## Cyp2c13 (Cytochrome P450 2C13, male-specific), Rattus norvegicus

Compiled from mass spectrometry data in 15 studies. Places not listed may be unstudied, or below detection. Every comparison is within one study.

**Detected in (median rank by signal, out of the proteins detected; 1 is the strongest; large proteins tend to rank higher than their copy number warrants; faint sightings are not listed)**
primary hepatocytes; rank 330 of 2200 (1 study)
liver; rank 740 of 2800 (13 studies, middle half 360 to 850)

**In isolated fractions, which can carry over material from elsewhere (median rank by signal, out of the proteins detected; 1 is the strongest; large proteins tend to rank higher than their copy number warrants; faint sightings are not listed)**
liver, microsomes; rank 580 of 5400 (1 study)

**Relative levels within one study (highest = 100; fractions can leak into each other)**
liver 100

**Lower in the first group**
ZSF1 obese HFpEF vs WKY control [liver of rats]: 2.4x (n=5)

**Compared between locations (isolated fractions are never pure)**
brain vs liver [Rattus norvegicus]: quantified only in liver (n=3)
kidney vs liver [Rattus norvegicus]: quantified only in liver (n=3)
liver vs brain [Rattus norvegicus]: quantified only in liver (n=8, technical repeats)
testis vs liver, both fresh frozen [Rattus norvegicus]: quantified only in liver frozen (n=4)
testis vs liver [Rattus norvegicus]: quantified only in liver (n=3)